## Metabolite profile of human MCF7 breast cancer cells in complete medium

MCF7 is an estrogen receptor-positive breast adenocarcinoma cell line. Here it was grown in DMEM with 10% fetal bovine serum, serving as the fed control for a mild starvation treatment. Cell extracts were analysed by GC-MS for amino acids, organic acids, fatty acids and sterols.

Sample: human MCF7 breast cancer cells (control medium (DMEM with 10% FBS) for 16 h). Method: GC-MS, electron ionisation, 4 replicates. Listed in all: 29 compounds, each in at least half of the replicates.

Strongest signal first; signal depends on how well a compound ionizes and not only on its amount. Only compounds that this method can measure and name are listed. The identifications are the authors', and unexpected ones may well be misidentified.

Cholesterol
Glutamic acid
Glutamine
FA 16:0
FA 18:0
Isoleucine
Glycine
Leucine
Valine
Phenylalanine
Fumaric acid
Aspartic acid
Serine
FA 18:3
FA 12:0
Tryptophan
Methionine
Proline
Malic acid
Citric acid
Succinic acid
Threonine
2-Oxoglutaric acid
Lysine
Cysteine
cis-Aconitic acid
Asparagine
FA 20:4
FA 14:1

Cholesterol, lathosterol, glutamate and glutamine dominate the signal. Saturated fatty acids (16:0, 18:0) rank above most essential amino acids. Because each compound ionises and derivatises differently, these peak areas rank signal strength rather than true molar amounts.